Tyrosine-protein kinase receptor (insra) in Danio rerio

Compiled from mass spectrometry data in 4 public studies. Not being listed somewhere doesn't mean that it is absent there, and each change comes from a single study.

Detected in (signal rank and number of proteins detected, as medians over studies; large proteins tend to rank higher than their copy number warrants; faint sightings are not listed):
- atrium	#3000 of 5300 (1 study)
- ventricle	#3000 of 5000 (1 study)
- larva	#3300 of 6000 (1 study)
- liver	#3200 of 5200 (1 study)
- larval trunk	#3900 of 6800 (1 study)